## Ccnc, Cyclin-C, Mus musculus [Q62447]

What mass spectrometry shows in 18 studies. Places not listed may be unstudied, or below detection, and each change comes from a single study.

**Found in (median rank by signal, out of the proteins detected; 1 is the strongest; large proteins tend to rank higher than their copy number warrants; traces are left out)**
  naive CD4+ T cells | #2300 of 4500 (1 study)
  microglia | #3700 of 7000 (1 study)
  activated CD4+ T cells | #3100 of 4400 (1 study)
  embryonic stem cells | #4100 of 6400 (1 study)
  primary neurons | #5200 of 9200 (1 study)
  B cells | #4700 of 7500 (1 study)
  CD8+ T cells | #4900 of 7500 (2 studies)
  spinal cord stem cell cultures | #5000 of 7700 (1 study)
  hepatoma cells | #5500 of 8600 (1 study)
  T cells | #5100 of 7400 (1 study)
  glomeruli | #6100 of 9700 (1 study)
  IMG microglial cells | #5600 of 8300 (1 study)

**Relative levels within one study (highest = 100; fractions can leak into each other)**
  microglia 100, cultured microglia 12, BV-2 cells 5
  fractions of neural stem cells: nucleus 100, whole 46, cytosol 40

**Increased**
  activated vs naive, in primary B cells from mouse lymph nodes: 1.8× (n=3)
  anti-IgM + anti-CD40 + IL-4 (40 h) vs naive, in B cells purified from lymph nodes of adult C57BL/6 mice: 1.5× (n=3)
  anti-IgM + IL-4 (40 h) vs naive, in B cells purified from lymph nodes of adult C57BL/6 mice: 2.2× (n=3)

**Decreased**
  Compound 27 Elovl1 inhibitor (7 days) vs vehicle, in membrane fraction of bone marrow cells from INR leukemic mice co-cultured with bone marrow endothelial cells: 1.6× (n=3)
  Tmed6 knockdown vs control, in mouse MIN6 pancreatic beta-cells: 1.6× (n=4)
  IL-4 (48 h) vs untreated, in mouse RAW264.7 macrophage cell line: 3.1× (n=3, technical repeats)

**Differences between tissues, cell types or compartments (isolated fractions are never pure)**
  nucleus vs whole cell input, in mouse neural stem cells: 2× higher (n=4)
  nucleus vs cytosol, in mouse neural stem cells: 2.2× higher (n=4)